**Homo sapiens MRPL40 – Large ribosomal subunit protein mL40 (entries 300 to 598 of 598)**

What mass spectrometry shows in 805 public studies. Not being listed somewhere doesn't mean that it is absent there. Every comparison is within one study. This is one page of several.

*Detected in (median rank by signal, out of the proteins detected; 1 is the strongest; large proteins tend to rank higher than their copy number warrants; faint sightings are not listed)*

- bladder cancer cell lines — rank 2600 of 4900 (1 study)
- liver — rank 2600 of 4800 (7 studies, 1800 to 4100)
- C-28/I2 cells — rank 2300 of 3800 (1 study)
- OPM-2 cells — rank 3400 of 8100 (1 study)
- induced pluripotent stem cells — rank 3300 of 7800 (13 studies, middle half 2300 to 3400)
- PLB-985 cells — rank 2900 of 5900 (1 study)
- RKO cells — rank 2800 of 5600 (6 studies, 2200 to 3200)
- Ewing sarcoma xenograft tumors (Homo sapiens with Mus musculus) — rank 2800 of 5600 (1 study)
- glioblastoma cells — rank 3100 of 6800 (4 studies, 1900 to 3500)
- MOLT-4 cells — rank 2800 of 5600 (2 studies, 2500 to 3200)
- OE19 cells — rank 2200 of 3200 (1 study)
- SK-OV-3 cells — rank 2400 of 3900 (3 studies, 900 to 2400)
- OVSAHO cells — rank 2700 of 5000 (1 study)
- cardiac fibroblasts — rank 2400 of 3900 (1 study)
- brain microvascular endothelial cells — rank 2600 of 4900 (5 studies, 2500 to 4100)
- kidney tubular epithelial cells — rank 3700 of 9200 (1 study)
- iPSC-derived midbrain dopaminergic neurons — rank 3100 of 6800 (2 studies, 2100 to 4100)
- T47D cells — rank 2500 of 4300 (6 studies, 1700 to 3900)
- colorectal adenoma — rank 2800 of 5200 (2 studies, 2200 to 3400)
- bone marrow mesenchymal stromal cells — rank 2700 of 4800 (2 studies, 1700 to 3700)
- JSQ-3 cells — rank 2200 of 3300 (1 study)
- left atrium — rank 2800 of 5300 (1 study)
- patient-derived glioblastoma cells — rank 2500 of 4100 (1 study)
- KM12L4a cells — rank 2900 of 5600 (1 study)
- differentiated neural progenitor cells — rank 3000 of 5900 (1 study)
- peripheral blood leukemia cells — rank 2900 of 5600 (3 studies, 2700 to 3000)
- cholangiocytes — rank 3400 of 7500 (1 study)
- HCT-15 cells — rank 3000 of 5900 (2 studies, 2500 to 3500)
- peripheral blood AML blasts — rank 2900 of 5500 (1 study)
- HLE-B3 cells — rank 2700 of 4600 (1 study)
- rectal cancer — rank 2500 of 4000 (1 study)
- HMEC-1 cells — rank 2300 of 3300 (1 study)
- induced hepatocytes — rank 3000 of 5900 (1 study)
- H4 neuroglioma cells — rank 2300 of 3500 (1 study)
- granulosa cells — rank 2300 of 3400 (1 study)
- giant cell tumor of bone cells — rank 3300 of 7000 (1 study)
- OV81.2 cells — rank 3400 of 7200 (1 study)
- LM2 cells — rank 3400 of 7100 (1 study)
- osteosarcoma cells — rank 3400 of 7100 (1 study)
- urothelial cells — rank 3500 of 7500 (1 study)
- primary hepatocytes — rank 2900 of 5400 (2 studies, 2800 to 3100)
- LM3 cells — rank 2900 of 5300 (1 study)
- urothelial cells (Homo sapiens with BK polyomavirus) — rank 3500 of 7500 (1 study)
- cardiac microtissue — rank 2300 of 3300 (1 study)
- myotubes — rank 2800 of 4800 (1 study)
- epidermis of skin equivalent — rank 2400 of 3700 (1 study)
- DKFZ-BT66 cells — rank 3000 of 5700 (1 study)
- KURAMOCHI cells — rank 2900 of 5100 (1 study)
- CD34+ bone marrow cells — rank 2600 of 4100 (1 study)
- Jurkat cells — rank 3300 of 6500 (9 studies, middle half 3000 to 3400)
- A549-ACE2 cells (Homo sapiens with Severe acute respiratory syndrome-related coronavirus) — rank 3100 of 5700 (1 study)
- neuroblastoma cells — rank 2500 of 3800 (1 study)
- TEX cells — rank 3400 of 6800 (1 study)
- hepatocytes — rank 2900 of 5100 (3 studies, 2700 to 3200)
- VL-17A cells — rank 3200 of 6100 (1 study)
- intestinal organoid monolayers (Homo sapiens with microbial community) — rank 3300 of 6300 (1 study)
- SIG-M5 cells — rank 3200 of 5800 (1 study)
- telencephalic organoids — rank 3200 of 5900 (1 study)
- iPSC-derived astrocytes (Homo sapiens with JC polyomavirus) — rank 3600 of 7600 (1 study)
- colorectal tumor — rank 3200 of 6100 (3 studies, 2800 to 3600)
- KM12C cells — rank 3400 of 6800 (1 study)
- liver sinusoidal endothelial cells — rank 3400 of 6800 (1 study)
- ME-1 cells — rank 3200 of 5800 (1 study)
- patient-derived tumoroids — rank 3400 of 6600 (1 study)
- OCI-AML2 cells — rank 3000 of 5200 (2 studies, 1900 to 4100)
- SKM-1 cells — rank 3200 of 6000 (1 study)
- iPSC-derived myoblasts — rank 3200 of 5700 (1 study)
- SK-N-BE(2)-C cells — rank 2900 of 4700 (1 study)
- Caco-2 cells (Homo sapiens with Severe acute respiratory syndrome coronavirus 2) — rank 3000 of 5100 (4 studies, 1700 to 3600)
- HFFF-TERT fibroblasts (Homo sapiens with Human betaherpesvirus 5) — rank 3700 of 7800 (1 study)
- NALM-6 cells — rank 3800 of 8100 (1 study)
- HFF-1 cells (Homo sapiens with Human betaherpesvirus 5) — rank 3000 of 5100 (1 study)
- synovial membrane — rank 3500 of 7000 (1 study)
- SD-1 cells — rank 3200 of 5700 (1 study)
- induced neurons — rank 3700 of 7600 (3 studies, 2600 to 3800)
- T cells — rank 3000 of 5100 (3 studies, 2400 to 3500)
- HBEC3-KT cells — rank 2900 of 4600 (1 study)
- SK-N-SH cells (Homo sapiens with Severe acute respiratory syndrome coronavirus 2) — rank 2900 of 4600 (1 study)
- iPSC-derived macrophages — rank 3600 of 7200 (2 studies, 2300 to 5000)
- articular chondrocytes — rank 3600 of 7200 (1 study)
- ovarian tumor — rank 3700 of 7300 (3 studies, 3500 to 4400)
- WaGa cells (Homo sapiens with Merkel cell polyomavirus) — rank 2800 of 4200 (1 study)
- prefrontal cortex — rank 4000 of 8500 (1 study)
- KG-1 cells — rank 3300 of 6000 (1 study)
- breast — rank 3500 of 6600 (2 studies, 2700 to 4200)
- subcutaneous adipose tissue — rank 3000 of 4800 (2 studies, 2300 to 3600)
- hESC-derived organoids — rank 3600 of 7200 (1 study)
- RCC4 cells — rank 3400 of 6300 (1 study)
- esophagus — rank 2900 of 4600 (2 studies, 1900 to 4000)
- NB4 cells — rank 3000 of 4900 (2 studies, 2300 to 3800)
- kidney cortex — rank 3400 of 6200 (1 study)
- OVCAR-8 cells — rank 3400 of 6000 (1 study)
- AGS cells — rank 3200 of 5300 (3 studies, 2800 to 3200)
- dental pulp stem cells — rank 2900 of 4400 (1 study)
- peripheral blood leukocytes — rank 2800 of 4100 (1 study)
- umbilical vein endothelial cells — rank 3400 of 5900 (3 studies, 2500 to 4400)
- K029A cells — rank 3500 of 6300 (1 study)
- thoracic aorta — rank 3600 of 6800 (1 study)
- ML-2 cells — rank 3300 of 5800 (1 study)
- DKFZ-BT40 cells — rank 3300 of 5600 (1 study)
- pancreatic tumor — rank 4000 of 8200 (2 studies, 2600 to 5400)
- renal proximal tubular epithelial cells (Homo sapiens with BK polyomavirus) — rank 3800 of 7500 (1 study)
- bone marrow mesenchymal stem cells — rank 3700 of 7100 (1 study)
- bronchial epithelial cells (Homo sapiens with Severe acute respiratory syndrome-related coronavirus) — rank 3300 of 5400 (1 study)
- bronchial epithelial cells (Homo sapiens with Severe acute respiratory syndrome coronavirus 2) — rank 3200 of 5400 (1 study)
- colon — rank 2900 of 4300 (3 studies, 540 to 3200)
- renal proximal tubular epithelial cells — rank 3900 of 7500 (1 study)
- NIH:OVCAR-3 cells — rank 3100 of 4900 (1 study)
- IGROV1 cells — rank 3200 of 5200 (1 study)
- colon mucosa — rank 2900 of 4200 (1 study)
- ovarian clear cell carcinoma cells — rank 3500 of 6100 (1 study)
- THP-1 macrophages — rank 3200 of 5200 (4 studies, 2700 to 4300)
- Mono-Mac-6 cells — rank 3500 of 6000 (1 study)
- U1 cells (Homo sapiens with Human immunodeficiency virus 1) — rank 3600 of 6400 (1 study)
- LPS141 cells — rank 3600 of 6600 (1 study)
- OECM-1 cells — rank 3700 of 6700 (1 study)
- D283 Med cells — rank 4400 of 9600 (1 study)
- COR-L24 cells — rank 4100 of 8500 (1 study)
- bronchial epithelial cells — rank 3300 of 5500 (1 study)
- MM6 cells — rank 3500 of 5900 (1 study)
- lung adenocarcinoma cells — rank 3800 of 7100 (2 studies, 2400 to 5300)
- mesenchymal stem cells — rank 3800 of 6900 (2 studies, 3600 to 3900)
- ERα-CALUX cells — rank 3100 of 4700 (1 study)
- tumor — rank 3600 of 6200 (1 study)
- synovial fibroblasts — rank 3600 of 6000 (1 study)
- ES-2 cells — rank 3200 of 4800 (1 study)
- OCI-AML5 cells — rank 3600 of 5900 (1 study)
- CD8+ CAR-T cells — rank 3700 of 6400 (1 study)
- A673 cells — rank 3700 of 6300 (1 study)
- iPSC-derived microglia — rank 3800 of 6700 (2 studies, 3600 to 4100)
- IMR-90 cells — rank 4000 of 7500 (1 study)
- cultured adipocytes — rank 3600 of 6000 (1 study)
- GSC456 glioblastoma stem cells — rank 3900 of 7000 (1 study)
- SCaBER cells — rank 3400 of 5400 (1 study)
- HEL92.1.7 cells — rank 3600 of 5800 (1 study)
- HEK293T cells (Homo sapiens with Severe acute respiratory syndrome coronavirus 2) — rank 3400 of 5200 (1 study)
- SET-2 cells — rank 3600 of 5900 (1 study)
- HFF-1 cells — rank 3500 of 5400 (3 studies, 2400 to 3700)
- RS4;11 cells — rank 3600 of 5800 (1 study)
- HUVEC-CS cells — rank 3700 of 5900 (1 study)
- KG-1a cells — rank 3700 of 6000 (1 study)
- iPSC-derived retinal pigment epithelium — rank 4200 of 7600 (1 study)
- EOL-1 cells — rank 3700 of 5900 (1 study)
- U-937 cells — rank 3700 of 5800 (5 studies, 2000 to 4600)
- stem cell-derived cerebral organoids — rank 3600 of 5600 (1 study)
- THP-1 macrophages (Homo sapiens with Vaccinia virus) — rank 4100 of 7200 (1 study)
- glioma stem cells — rank 4500 of 8500 (2 studies, 3800 to 5200)
- BJ-5ta cells — rank 3900 of 6400 (1 study)
- mammary xenograft tumor (Homo sapiens with Mus musculus) — rank 4400 of 8100 (1 study)
- osteoblasts — rank 4200 of 7100 (1 study)
- BT-549 cells — rank 4200 of 7000 (3 studies, 2300 to 4700)
- LNCaP AI cells — rank 4100 of 6700 (1 study)
- iPSC-derived neural cells — rank 4500 of 8300 (1 study)
- pancreas — rank 4000 of 6200 (1 study)
- blastocyst — rank 3800 of 5800 (1 study)
- UT-7 cells — rank 3900 of 5900 (1 study)
- cortical organoids — rank 3900 of 6100 (1 study)
- PL-21 cells — rank 3800 of 5700 (1 study)
- MFM223 and MDA-MB-231 cells — rank 4200 of 6900 (1 study)
- tumor pericytes — rank 3800 of 5600 (1 study)
- DU145 cells — rank 4000 of 6200 (2 studies)
- liver spheroids — rank 4000 of 5900 (1 study)
- hepatic stellate cells — rank 4100 of 6400 (1 study)
- SEM cells — rank 4700 of 8100 (1 study)
- KM12SM cells — rank 4200 of 6700 (1 study)
- HaCaT cells (Homo sapiens with Human alphaherpesvirus 1) — rank 4000 of 5800 (1 study)
- fibroblasts (Homo sapiens with Murine respirovirus) — rank 4500 of 7300 (1 study)
- lentoid bodies — rank 5000 of 8700 (1 study)
- EGI-1 cells — rank 4000 of 5800 (1 study)
- T-ALL cells — rank 4600 of 7500 (1 study)
- white matter — rank 4400 of 6900 (1 study)
- EA.hy926 cells — rank 4700 of 7900 (2 studies, 4100 to 5400)
- NCI-H1568 cells — rank 4500 of 7200 (1 study)
- midbrain organoids — rank 4300 of 6300 (1 study)
- medulloblastoma — rank 4800 of 7700 (2 studies, 3900 to 5600)
- retinal pigment epithelium — rank 4600 of 7100 (1 study)
- foreskin fibroblasts — rank 4700 of 7200 (1 study)
- embryoid bodies — rank 4800 of 7200 (1 study)
- MEL202 R625G-DEG cells — rank 5100 of 7900 (1 study)
- metastatic pancreatic ductal adenocarcinoma tumor — rank 4800 of 7000 (1 study)
- head and neck squamous cell carcinoma tumor — rank 5900 of 9200 (1 study)
- medulloblastoma tumor — rank 5700 of 8300 (1 study)

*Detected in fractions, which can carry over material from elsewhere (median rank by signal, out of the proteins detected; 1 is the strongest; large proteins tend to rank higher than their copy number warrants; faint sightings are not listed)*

- HEK293T cells, mitoribosomes — rank 44 of 580 (1 study)
- SH-SY5Y cells, cell surface — rank 190 of 2300 (1 study)
- HEK293T cells, mitochondria — rank 220 of 2800 (3 studies, 170 to 410)
- U2OS cells, mitochondrial membranes — rank 420 of 3600 (1 study)
- K562 cells, mitochondria — rank 400 of 3100 (1 study)
- HAP1 cells, mitochondria — rank 380 of 2700 (1 study)
- mammary epithelial cells, ribosomes — rank 220 of 880 (1 study)
- SH-SY5Y cells, mitochondria — rank 440 of 3000 (1 study)
- umbilical vein endothelial cells, mitochondria — rank 560 of 2900 (1 study)
- HCT116 cells, mitochondria — rank 550 of 2700 (1 study)
- HEK293F cells, microsomes — rank 640 of 3500 (1 study)
- HEK293 cells, mitochondria — rank 620 of 3100 (6 studies, 320 to 990)
- PC-3 cells, membranes — rank 830 of 4600 (1 study)
- U2OS cells, mitochondria-enriched membranes — rank 770 of 3900 (1 study)
- MOLM-13 cells, mitochondria — rank 620 of 2100 (1 study)
- HEK293 cells, polysome fractions 9-10 — rank 760 of 2900 (1 study)
- umbilical vein endothelial cells, mitochondria (Homo sapiens with Acinetobacter baumannii) — rank 740 of 2600 (1 study)
- HEK293F cells, nucleus — rank 1300 of 5100 (1 study)
- iPSC-derived cardiac fibroblast matrix, decellularized extracellular matrix — rank 1400 of 5700 (1 study)
- HEK293F cells, cytoplasm — rank 1700 of 5700 (1 study)

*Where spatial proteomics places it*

- mitochondrion — U2OS cells, Flp-In 293 cells, MRC-5 cells, fibroblasts, HFFF2 cells, liver, HEK293 cells, SGBS adipocytes, THP-1 cells, iNeurons, A549 cells

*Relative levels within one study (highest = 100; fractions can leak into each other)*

- HL-60 cells 100, PLB-985 cells 68, ME-1 cells 59, SKM-1 cells 58, down to Kasumi-1 cells 23
- SU.86.86 cells 100, TT cells 85, KYSE-270 cells 73, COR-L24 cells 23
- HEK293T cells 100, CAL-33 cells 78, SK-N-AS cells 67, Jurkat cells 44
- HepG2 cells 100, HuH-1 cells 82, Huh7 cells 68, HuH-6 cells 68, down to SNU-387 cells 37
- AsPC-1 cells 100, HPAC cells 62, Panc 10.05 cells 58, MIA PaCa-2 cells 17, down to SW1990 cells 10
- HepG2 cells 100, HuH-1 cells 83, Huh-6 cells 68, Huh7 cells 67, down to PH5CH-LTm cells 30
- CaOV3 cells 100, OVSAHO cells 72, KURAMOCHI cells 66, JHOC-5 cells 62, down to SK-OV-3 cells 39
- fractions of MDA-MB-231 cells: motile vesicles 100, blebbisomes 53, large extracellular vesicles 17, small extracellular vesicles 10

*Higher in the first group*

- vemurafenib (24 h) vs untreated [human A375 melanoma cells]: 1.7× (n=3)
- EBV infection (14 days) vs uninfected [primary B cells isolated from human peripheral blood and cultured]: 1.3× (n=3)
- triple-negative breast tumor vs matched adjacent non-tumor tissue [surgically resected breast tissue from patients with triple-negative breast cancer]: 1.9× (n=9)
- MFN2-FLAG re-expression vs MFN2 knockout [human HEK293 cells]: 1.5× (n=5)
- narciclasine (24 h) vs DMSO [human HMC3 microglial cells]: 1.6× (n=3)
- Torin2 (24 h) vs DMSO [human HMC3 microglial cells]: 1.7× (n=3)
- Inflachromene (5 days) vs untreated [proliferative early-passage human IMR90 lung fibroblasts]: 1.5× (n=3)
- day 7 of differentiation vs day 0 iPSCs [human Ff-I01 iPSCs differentiated into hepatocyte-like cells in 2D culture]: 1.7× (n=3)
- day 9 of differentiation vs day 0 iPSCs [human Ff-I01 iPSCs differentiated into hepatocyte-like cells in 2D culture]: 1.4× (n=3)
- day 11 of differentiation vs day 0 iPSCs [human Ff-I01 iPSCs differentiated into hepatocyte-like cells in 2D culture]: 1.4× (n=3)
- day 13 of differentiation vs day 0 iPSCs [human Ff-I01 iPSCs differentiated into hepatocyte-like cells in 2D culture]: 1.7× (n=3); this study has 2 more such comparisons
- hypoxia (1% O2, 48 h) then 5-day normoxic recovery vs normoxia at day 25 [iPSC-derived kidney organoids at day 25 of differentiation]: 2.1× (n=4)
- differentiation day 4 (96 h) vs proliferating myoblasts (day -1) [immortalized human KM155C25 skeletal muscle satellite cells]: 1.4× (n=3)
- hepatocellular carcinoma tumor vs adjacent non-tumor tissue [liver tissue from patients with hepatocellular carcinoma]: 2.6× (n=124)
- hepatocellular carcinoma tumor vs adjacent non-tumorous liver [immune cell-depleted cell pellets (tumor, hepatocyte and stromal cells) from liver tissue of patients with hepatocellular carcinoma]: 3.9× (n=29)
- LNCaP prostate cancer cells vs benign RWPE-1 cells, both in MEM [human LNCaP prostate cancer cells vs human RWPE-1 benign prostate epithelial cells]: 1.8× (n=3)
- E14 (1 µM, 18 h) vs DMSO [human MM.1S multiple myeloma cells]: 2.1× (n=4)
- day 59 duct-like organoids vs day 13 pancreatic progenitors [pancreatic cells differentiated in vitro from human embryonic stem cell line HUES8]: 1.4× (n=3)
- retinoic acid in 10% FBS for 6 days vs undifferentiated [human SH-SY5Y neuroblastoma cells]: 2.1× (n=3)
- retinoic acid then retinoic acid plus TPA in 10% FBS for 6 days vs undifferentiated [human SH-SY5Y neuroblastoma cells]: 2.1× (n=3)
- retinoic acid in 3% FBS for 6 days vs undifferentiated [human SH-SY5Y neuroblastoma cells]: 2× (n=3)
- MVA infection (12 h) vs mock-infected (12 h) [PMA-differentiated human THP-1 macrophages]: 1.3× (n=2)
- miR-141 overexpression vs scrambled control [human WPMY-1 prostate stromal cells]: quantified only in miR-141 overexpression (n=3)

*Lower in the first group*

- PeS-9 (4 µM, 48 h) vs DMSO vehicle [human 22Rv1 prostate cancer cells]: 2.2× (n=3)
- TGS1 knockdown vs control shRNA [human acute myeloid leukaemia cells]: 1.7× (n=3)
- LPS (24 h) vs untreated [differentiated polarized monolayers of human ARPE-19 cells]: 1.6× (n=3)
- osteogenic induction for 14 days vs growth medium (day 0), mock control cells [human ASC/TERT1 adipose-derived mesenchymal stem cells carrying an empty vector]: 1.8× (n=3)
- BT-549 triple-negative breast cancer cells vs non-tumorigenic MCF-10A cells [human BT-549 breast cancer cells vs human MCF-10A breast epithelial cells]: 3.7× (n=9)
- IMT1 (48 h) vs untreated [cultured human cancer cells]: 2.3× (n=5)
- IMT1 (96 h) vs untreated [cultured human cancer cells]: 3.7× (n=5)
- inflamed Crohn's disease vs non-IBD control [colon mucosa from surgical resections of humans]: 1.7× (n=8)
- GC7 vs untreated [human DU145 prostate cancer cells]: quantified only in DU145 control (n=3)
- ATP5MG-tFT expression vs no fusion protein [human HEK293 Flp-In T-REx cells]: 1.7× (n=4)
- MFN2 knockout vs wild type [human HEK293 cells]: 1.6× (n=5)
- COX6B1 knockout vs wild type [human HEK293 cells]: 2.2× (n=3)
- ATP5F1B knockout vs wild type [human HEK293 cells]: 2.2× (n=3)
- doxycycline-induced AFG3L2 E408Q vs uninduced (DMSO) [human HEK cells with inducible His-tagged AFG3L2]: 1.5× (n=5)
- chronic heat stress 39 °C for 4 days vs 37 °C, Hsp90α knockout [human HEK293T cells]: 1.7× (n=3)
- MG132 vs DMSO in complete medium [human HEK293T cells]: 1.8× (n=4)
- MG132 vs DMSO in cysteine-free medium [human HEK293T cells]: 1.9× (n=4)
- MLN4924 vs DMSO in cysteine-free medium [human HEK293T cells]: 1.5× (n=4)
- HNF4A DNA-binding domain deletion vs wild type, at day 16 [immature hepatocytes (day 16 of differentiation) derived from human embryonic stem cells]: 1.7× (n=4)
- day 7 vs day 0 of differentiation [human imBMEP-A immortalized bone marrow erythroid progenitor cells]: 1.8× (n=8)
- hydrogen peroxide (2 h, lysed 24 h later) vs untreated [proliferative early-passage human IMR90 lung fibroblasts]: 2.4× (n=3)
- HSV-1 (MOI 0.1, 5 days) vs mock infection [human iPSC-derived (KOLF2.1J) neurons differentiated for 21 days]: 2× (n=3)
- HSV-1 (MOI 1, 5 days) vs mock infection [human iPSC-derived (KOLF2.1J) neurons differentiated for 21 days]: 2× (n=3)
- HSV-1 (MOI 5, 5 days) vs mock infection [human iPSC-derived (KOLF2.1J) neurons differentiated for 21 days]: 2.4× (n=3)
- heat shock (0 h recovery) vs mock shock [NP-40-soluble proteins of human K562 cells]: 1.4× (n=3)
- ATP6V1E1 knockdown vs non-targeting control [lysosomes isolated by Lyso-IP from human K562 CRISPRi cells (total lysosomal extract)]: 1.4× (n=3)
- lymphocyte-rich hepatocellular carcinoma vs adjacent normal tissue [formalin-fixed paraffin-embedded liver tissue from patients with hepatocellular carcinoma]: 2.2× (n=13)
- GC7 vs untreated [human LNCaP prostate cancer cells]: 3.2× (n=3)
- day 15 of differentiation vs day 0, wild type [human LUHMES cells differentiated towards neurons in culture]: 1.9× (n=3)
- TR-57 (150 nM, 48 h) vs DMSO vehicle [human MDA-MB-231 triple-negative breast cancer cells]: 2.7× (n=11)
- MDA-MB-231 triple-negative breast cancer cells vs non-tumorigenic MCF-10A cells [human MDA-MB-231 breast cancer cells vs human MCF-10A breast epithelial cells]: 3.8× (n=9)
- BCL2 inhibitor (72 h) vs DMSO [human high-grade serous ovarian cancer cells]: 7× (n=3)
- MEK inhibitor (72 h) vs DMSO [human high-grade serous ovarian cancer cells]: 3.9× (n=3)
- JWJ-01-306 (5 days) vs DMSO [human pancreatic ductal adenocarcinoma cells]: 1.5× (n=3)
- day 18 vs day 0 of neuronal induction, 3D culture [human ReNcell neural stem cells differentiated into neurons]: 1.5× (n=2)
- palbociclib alone (enlarged) vs palbociclib plus Torin1 for 6 days [human RPE1 cells arrested in G1 with palbociclib]: 1.4× (n=3)
- 10 µM TBBPA vs DMSO (8 days) [in vitro differentiated human SGBS adipocytes]: 2.1× (n=4)
- 500 nM decitabine vs untreated [human SKOV3-IP1 ovarian cancer cells]: 2.8× (n=3)

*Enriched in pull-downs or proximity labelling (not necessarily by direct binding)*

- PHB2-BirA*-Flag pull-down vs BirA*-Flag alone [streptavidin pull-downs from human cultured cells expressing BirA*-Flag fusions]: 3.6× (n=3)
- MTS-APEX2 labelling pull-down vs negative control [streptavidin pull-downs of biotin-labelled proteins from human HEK293 cells expressing mitochondrial matrix-targeted APEX2]: 11× (n=3)
- AMP-Rlig1 pull-down vs bead control, unstressed cells [pull-downs with recombinant AMP-Rlig1 from lysates of human HEK293 Rlig1-knockout cells vs pull-downs with beads alone from lysates of human HEK293 Rlig1-knockout cells]: 7.2× (n=3)
- K57A-Rlig1 pull-down vs bead control, unstressed cells [pull-downs with recombinant K57A-Rlig1 from lysates of human HEK293 Rlig1-knockout cells vs pull-downs with beads alone from lysates of human HEK293 Rlig1-knockout cells]: 8.8× (n=3)
- AMP-Rlig1 pull-down vs bead control, menadione-treated cells [pull-downs with recombinant AMP-Rlig1 from lysates of human HEK293 Rlig1-knockout cells vs pull-downs with beads alone from lysates of human HEK293 Rlig1-knockout cells]: 5.4× (n=3)
- K57A-Rlig1 pull-down vs bead control, menadione-treated cells [pull-downs with recombinant K57A-Rlig1 from lysates of human HEK293 Rlig1-knockout cells vs pull-downs with beads alone from lysates of human HEK293 Rlig1-knockout cells]: 5.2× (n=3)
- GTPBP5::FLAG pull-down vs control HEK293T FLAG pull-down [anti-FLAG pull-downs from mitochondria of human HEK293T Flp-In T-REx cells]: 15× (n=2)
- H1.2 pull-down vs empty beads [Strep-Tactin pull-downs from human HEK293T cell lysate]: 97× (n=3)
- H1.2 pull-down vs beads only [Strep-tag pull-downs from human HEK293T cell lysate with recombinant H1.2 bait vs Strep-tag pull-downs from human HEK293T cell lysate with no bait protein]: 92× (n=3)
- organic solvent extraction of cross-linked nucleic acid-protein complexes vs total cell lysate [human 293T cells]: 5.2× (n=3)
- PSMA4-BirA* pull-down vs BirA* alone [streptavidin pull-downs from human HEK293T (Flp-In T-REx 293) cells with tetracycline-induced expression of the biotin ligase BirA*, grown with biotin]: 3.2× (n=4)
- EMC1-myc (Bpa variants) pull-down vs empty vector control [anti-myc pull-downs from human HEK293T cells]: 2.9× (n=4)
- Flag-YTHDC1 pull-down vs empty vector pull-down [anti-FLAG pull-downs from human HEK293T cells]: 4.9× (n=3)
- HA-tagged IGF2BP2 pull-down vs empty-vector control pull-down, mock-infected [anti-HA pull-downs from human Huh7.5 hepatoma cells]: quantified only in IGF2BP2 mock (n=5)
- HA-tagged IGF2BP2 pull-down vs empty-vector control pull-down, Zika virus-infected [anti-HA pull-downs from human Huh7.5 hepatoma cells]: quantified only in IGF2BP2 ZIKV (n=5)
- probe BG137 pull-down vs control beads [streptavidin bead pull-downs from lysate of human INA-6 myeloma cells]: quantified only in probe BG137 (n=3)
- ERα pull-down vs IgG, both DMSO-treated [RIME pull-downs from human MCF-7 cells]: quantified only in ER DMSO (n=4)
- ERα pull-down vs IgG, both dTRIM24-treated [RIME pull-downs from human MCF-7 cells]: quantified only in ER dTRIM24 (n=4)
- anti-ER pull-down vs rabbit IgG, both DMSO-treated [RIME pull-downs from human MCF7 cells]: quantified only in ER DMSO (n=4)
- anti-ER pull-down vs rabbit IgG, both Nutlin-treated [RIME pull-downs from human MCF7 cells]: quantified only in ER Nutlin (n=4)

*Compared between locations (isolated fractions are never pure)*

- membrane/organelle fraction vs cytosol, resting cells [Homo sapiens CD4+ T cells]: 3× higher (n=3)
- nuclear fraction vs cytoplasmic fraction [Homo sapiens HEK293F cells]: 1.6× higher (n=4)
- microsomes vs cell lysate [human HEK293T cells expressing cleavable epitope-tagged SEC61b]: 2.3× lower (n=3)
- HepG2 cells vs PH5CH hepatocytes [Homo sapiens]: 1.7× higher (n=3)
- MoVes vs small EVs [extracellular vesicles from human MDA-MB-231 breast cancer cells]: 10× higher (n=3)
- islets vs exocrine tissue, non-pregnant [Homo sapiens]: 1.6× higher (n=6)

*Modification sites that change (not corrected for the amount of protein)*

- Y199 tyrosine phosphorylation (Q9NQ50): CSK inhibitor (15 min) vs DMSO [human TMD8 B-cell lymphoma cells]: 1.7× higher (n=3)